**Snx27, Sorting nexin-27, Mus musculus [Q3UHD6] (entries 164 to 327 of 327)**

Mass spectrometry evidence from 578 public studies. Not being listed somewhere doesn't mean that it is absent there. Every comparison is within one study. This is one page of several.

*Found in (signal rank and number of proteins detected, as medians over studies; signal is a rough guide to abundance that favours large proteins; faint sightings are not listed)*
- small cell lung cancer cells [#2300 of 5700 (1 study)]
- peritoneal mast cells [#2100 of 4700 (1 study)]
- skin [#2300 of 5400 (2 studies, 1500 to 3100)]
- embryonic cerebral cortex [#2500 of 6200 (2 studies, 2100 to 2800)]
- large intestine [#2700 of 7300 (1 study)]
- CD8+ T cells [#2600 of 6800 (11 studies, middle half 2300 to 2800)]
- hippocampal CA pyramidal cell layer [#2000 of 3800 (1 study)]
- spleen [#2600 of 6600 (11 studies, middle half 2500 to 3000)]
- soleus muscle [#2300 of 4900 (4 studies, 2000 to 2800)]
- CD4+ T cells [#2700 of 7100 (7 studies, 2200 to 3500)]
- muscle stem cells [#2500 of 5900 (2 studies, 2400 to 2600)]
- mesangial cells [#1900 of 3500 (1 study)]
- colon epithelial cells [#2700 of 6800 (3 studies, 1900 to 3500)]
- visceral adipose tissue [#2600 of 6300 (2 studies, 2500 to 2700)]
- pancreatic epithelial cells [#2400 of 5400 (1 study)]
- induced regulatory T cells [#2000 of 3800 (1 study)]
- brown adipose tissue [#2300 of 4700 (7 studies, 570 to 2900)]
- Th17 cells [#2600 of 6000 (1 study)]
- paw skin [#2800 of 6900 (2 studies, 2600 to 3000)]
- stomach [#3000 of 7700 (3 studies, 2200 to 3600)]
- thoracic aorta [#3000 of 7900 (1 study)]
- iKras PDAC cells [#2400 of 5100 (1 study)]
- gonadal adipose tissue [#2700 of 6400 (1 study)]
- cardiomyocytes [#2600 of 5800 (2 studies, 2100 to 3100)]
- brain endothelial cells [#2300 of 4300 (5 studies, 1300 to 2400)]
- dentate gyrus granule cell layer [#2100 of 3700 (1 study)]
- muscle-tendon junction [#2000 of 3400 (1 study)]
- macrophages [#2600 of 5500 (2 studies, 2500 to 2700)]
- Pfa1 cells [#2300 of 4100 (1 study)]
- pancreatic ductal adenocarcinoma xenograft (Homo sapiens with Mus musculus) [#1900 of 2800 (1 study)]
- forearm bone [#2900 of 6400 (1 study)]
- pelvis [#2800 of 6100 (1 study)]
- ovary [#3000 of 6900 (2 studies, 2800 to 3200)]
- cytotoxic T cells [#2900 of 6600 (5 studies, 2600 to 3800)]
- preMegE bone marrow progenitors [#2400 of 4200 (1 study)]
- embryonic stem cells [#2600 of 5100 (22 studies, middle half 2300 to 2900)]
- mast cells [#3000 of 6600 (1 study)]
- epididymal white adipose tissue [#2700 of 5500 (4 studies, 2300 to 3700)]
- cerebrospinal fluid [#1900 of 2800 (1 study)]
- left ventricle [#2600 of 4900 (4 studies, 1800 to 2800)]
- liver [#2800 of 5700 (52 studies, middle half 2300 to 3100)]
- preCFU-E bone marrow progenitors [#2500 of 4400 (1 study)]
- bone marrow pro/pre-B cells [#2400 of 4200 (1 study)]
- bone marrow monocytes [#2400 of 4100 (1 study)]
- osteoclasts [#2200 of 3400 (1 study)]
- activated CD4+ T cells [#2600 of 4600 (2 studies, 1900 to 3200)]
- natural killer cells [#2600 of 4600 (2 studies, 2300 to 2800)]
- Neuro-2a cells [#3200 of 7200 (2 studies, 3000 to 3500)]
- skeletal muscle [#2300 of 3800 (8 studies, middle half 2200 to 2700)]
- bEnd.3 cells [#2800 of 5300 (2 studies, 2500 to 3000)]
- primary myoblasts [#3000 of 6000 (1 study)]
- hepatoma cells [#3600 of 8600 (1 study)]
- naive CD8+ T cells [#2600 of 4700 (2 studies, 2600 to 2700)]
- aorta [#2600 of 4600 (2 studies, 2300 to 3000)]
- Hoxb8-derived neutrophils [#2400 of 3900 (1 study)]
- heart [#2600 of 4700 (16 studies, middle half 2200 to 3000)]
- Th2 cells [#3300 of 7100 (1 study)]
- MII oocytes [#2800 of 5200 (2 studies, 2500 to 3100)]
- E0771 cells [#3000 of 6000 (1 study)]
- late 2-cell embryo [#2800 of 5200 (2 studies, 2600 to 3000)]
- calvarial osteoblasts [#2700 of 4800 (1 study)]
- small intestine [#3200 of 6900 (1 study)]
- right ventricle [#2700 of 4900 (3 studies, 1900 to 2900)]
- tendon [#2400 of 3600 (1 study)]
- late 1-cell embryo [#2900 of 5200 (2 studies, 2500 to 3200)]
- Hepa 1-6 cells [#3100 of 6100 (2 studies, 2700 to 3600)]
- circle of Willis [#2500 of 4000 (1 study)]
- hepatocytes [#3400 of 7100 (2 studies, 2700 to 4100)]
- T-cell blasts [#2600 of 4100 (1 study)]
- gastrocnemius muscle [#2700 of 4300 (2 studies, 2300 to 3100)]
- distal colon [#3200 of 6000 (1 study)]
- quadriceps muscle [#2700 of 4200 (2 studies, 2200 to 3200)]
- reprogrammed hepatocytes [#2600 of 3800 (1 study)]
- pluripotent stem cells [#3500 of 7000 (1 study)]
- alveolar type 2 cells [#2600 of 3700 (1 study)]
- γδT17 cells [#3300 of 6100 (1 study)]
- sublingual gland [#2600 of 3900 (1 study)]
- skin fibroblasts [#3100 of 5400 (1 study)]
- proximal colon [#3300 of 5900 (1 study)]
- jejunum [#3700 of 7600 (2 studies, 3700 to 3800)]
- ileum [#3300 of 6100 (1 study)]
- submandibular gland [#2700 of 3900 (1 study)]
- fetal liver HSPCs [#2600 of 3800 (1 study)]
- activated splenocytes [#3100 of 5000 (1 study)]
- Hoxb8 progenitor cells [#3000 of 4800 (1 study)]
- intestinal organoids [#3400 of 5300 (2 studies, 3100 to 3600)]
- colon (Mus musculus with Citrobacter rodentium) [#3200 of 4700 (1 study)]
- intestine [#4200 of 7600 (3 studies, 1600 to 4400)]
- pancreas [#4300 of 7400 (2 studies)]
- lung fibroblasts [#4300 of 7100 (1 study)]
- intestinal epithelial cells [#4800 of 7300 (1 study)]

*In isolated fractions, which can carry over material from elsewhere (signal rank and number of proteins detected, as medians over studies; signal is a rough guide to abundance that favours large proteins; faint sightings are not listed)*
- RAW264.7 cells, phagosomes [#150 of 2800 (1 study)]
- bone marrow-derived macrophages, phagosomes [#280 of 2100 (1 study)]
- bone marrow, membranes [#1100 of 8900 (1 study)]
- brain microvessels, microvascular fragments [#1200 of 9100 (1 study)]
- inferior colliculus, synaptosome-enriched P2 fraction [#920 of 4700 (1 study)]
- bone marrow neutrophils, neutrophil extracellular traps [#940 of 4600 (1 study)]
- hippocampus, cytosol [#1300 of 7800 (1 study)]
- J774 macrophages, light membranes [#830 of 3100 (1 study)]
- GT1-7 cells, mitochondria [#900 of 3400 (1 study)]
- retina, membranes [#1000 of 4200 (1 study)]
- liver, extracellular matrix [#830 of 2800 (1 study)]
- brain, membranes [#1000 of 4300 (2 studies, 980 to 1100)]
- E0771 LM2 cells, plasma membrane [#940 of 3300 (1 study)]
- cerebral cortex, cytosol [#1500 of 8200 (1 study)]
- GT1-7 cells, light organelle pellet [#980 of 3500 (1 study)]
- frontal cortex, synaptosomes [#930 of 3100 (1 study)]
- cortical neuron soma, soma [#1300 of 5800 (1 study)]
- astrocytes, culture medium [#1000 of 3400 (1 study)]
- cerebral cortex, synaptosomes [#1600 of 8100 (1 study)]
- bone marrow, cytoplasm [#1500 of 7300 (1 study)]
- cerebral cortex, synaptoneurosomes [#1700 of 8600 (1 study)]
- hippocampus, synaptosomes [#1500 of 6600 (2 studies, 1300 to 1700)]
- cortical neuron neurites, neurites [#1300 of 4500 (1 study)]
- striatum, synaptosomes [#1800 of 7800 (1 study)]

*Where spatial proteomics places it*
- plasma membrane (UniProt gives early endosome membrane and cytoplasm) [cortical neurons]

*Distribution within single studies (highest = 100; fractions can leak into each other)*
- podocytes 100, glomerular endothelial cells 88, mesangial cells 31
- brain 100, kidney 74, liver 51
- blastocyst 100, morula 66, 8-cell embryo 56, 4-cell embryo 38, down to late 2-cell embryo 32
- BV-2 cells 100, cultured microglia 88, microglia 32
- brain 100, kidney 62, liver 44
- brain 100, lung 52, bone marrow 48, kidney 45, down to small intestine 21
- dorsal spinal cord 100, sciatic nerve 81, dorsal root ganglion 65, paw skin 36
- fractions of neural stem cells: cytosol 100, whole 68, nucleus 41
- fractions of 4T1 cells: small extracellular vesicles 100, large extracellular vesicles 91, blebbisomes 74, motile vesicles 56, down to 2800 g pellet 33

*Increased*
- leukemia with heterozygous mutant IL7R vs control pro/pre-B cells — sorted CD45-intermediate B220-intermediate IgM-negative pro- and pre-B cell precursors from bone marrow of mice — 1.5× (n=3)
- day 3 vs day 0 of reprogramming, CYLD-deficient — mouse embryonic fibroblasts and early iPSC colonies during reprogramming with Yamanaka factors — 1.5× (n=3)
- 4 weeks high-fat diet then 4 weeks chow vs 8 weeks regular chow — epididymal visceral white adipose tissue of mice — quantified only in HFD then chow (n=5)
- Bud23 knockout (Mck-Cre) vs Cre-negative littermate control — hearts of 26-day-old Bud23 fl/fl mice — quantified only in Bud23 knockout (n=3)
- P0 vs E17 — neocortex lysate of CD-1 mice — 1.7× (n=3)
- E17 vs E15.5 — polysome fraction from neocortex of CD-1 mice — quantified only in E17 (n=3)
- Maea conditional knockout vs wild type — sorted blood reticulocytes of mice — 1.4× (n=3)
- Ube2h conditional knockout vs wild type — sorted blood reticulocytes of mice — 1.5× (n=3)
- Ube2h conditional knockout (Vav1-Cre) vs wild type — sorted blood reticulocytes of mice — 1.6× (n=3)
- Maea conditional knockout (Vav1-Cre) vs wild type — sorted blood reticulocytes of mice — 1.6× (n=2)

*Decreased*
- CPT1 inhibitor vs none, both under mTOR inhibitor for 5 days — single pre-implantation mouse embryos — 1.6× (n=4)
- aged vs postnatal day 25 — brain of mice — 2× (n=3)
- CRM12 C. rodentium-attached cells (6 dpi) vs uninfected — EpCAM+ colonic epithelial cells sorted from distal colon of C57BL/6 mice — 1.5× (n=3)
- COX10 knockout vs wild type — gastrocnemius muscle of adult male mice — 1.5× (n=3)
- differentiated enterocyte-like state (Wnt inhibition with IWP-2) vs crypt-like state (Wnt stimulation with CHIR99021) — mini-gut organoids grown from mouse Lgr5+ intestinal stem cells in Matrigel — 1.5× (n=3)
- differentiated (Wnt inhibition, IWP-2) vs crypt-like (Wnt stimulation, CHIR99021) — mini-gut organoids grown in Matrigel from mouse Lgr5+ intestinal stem cells — 1.5× (n=3)
- unilateral ureteral obstruction vs sham operation — kidney of adult mice — quantified only in Sham (n=5)
- valinomycin with oleic acid vs valinomycin alone — mouse NIH-3T3 fibroblasts — quantified only in Valinomycin (n=3)
- postnatal day 15 vs day 10 — oocytes isolated from mouse ovaries — 1.6× (n=6)

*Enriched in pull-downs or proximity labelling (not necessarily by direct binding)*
- PSD95 turboID vs cytosolic turboID — streptavidin pull-downs of biotinylated proteins from mouse cortical neurons — 2× (n=2)
- PSD95 intrabody-TurboID vs control TurboID, wild-type mice, 1 month — biotinylated proteins captured from hippocampal CA1 pyramidal neurons of mice — 2.4× (n=4)
- PSD95 intrabody-TurboID vs control TurboID, AppNL-G-F mice, 1 month — biotinylated proteins captured from hippocampal CA1 pyramidal neurons of mice — 2.9× (n=4)
- PSD95 intrabody-TurboID vs control TurboID, wild-type mice, 6 months — biotinylated proteins captured from hippocampal CA1 pyramidal neurons of mice — 2.6× (n=4)
- PSD95 intrabody-TurboID vs control TurboID, AppNL-G-F mice, 6 months — biotinylated proteins captured from hippocampal CA1 pyramidal neurons of mice — 2.5× (n=4); this study has 3 more such comparisons
- APEX2 labeling vs APEX2-negative control — streptavidin pull-downs from medial forebrain bundle of adult mice with APEX2 expressed in dopaminergic neurons — quantified only in MFB APEX2 (n=4)
- TMEM192-3xHA anti-HA LysoIP vs untagged background, cells without human APOE — anti-HA lysosome immunoprecipitates from mouse Neuro-2a neuroblastoma cells — 7.9× (n=3)
- APEX2 labeling vs APEX2-negative control — streptavidin pull-downs from ventral midbrain of adult mice with APEX2 expressed in dopaminergic neurons — 11× (n=4)

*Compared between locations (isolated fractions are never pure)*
- MoVes vs small EVs — extracellular vesicles from mouse 4T1 breast cancer cells — 1.6× lower (n=3)
- MoVes vs large EVs — extracellular vesicles from mouse 4T1 breast cancer cells — 1.8× lower (n=3)
- brain capillary fraction vs whole brain lysate — Mus musculus — 2.4× lower (n=4)
- dorsal spinal cord vs dorsal root ganglia — Mus musculus — 1.5× higher (n=6)
- kidney vs brain — Mus musculus — 1.4× lower (n=2)
- kidney vs brain — Mus musculus — 1.6× lower (n=2)
- liver vs brain — Mus musculus — 1.9× lower (n=2)
- liver vs brain — Mus musculus — 2.3× lower (n=2)
- lung vs liver, ZT7 — Mus musculus nuclear extract — 2.1× higher (n=3)
- mesangial cells vs endothelial cells — Mus musculus — 2.8× lower (n=5)
- nucleus vs whole cell input — mouse neural stem cells — 1.7× lower (n=4)
- nucleus vs cytosol — mouse neural stem cells — 2.5× lower (n=4)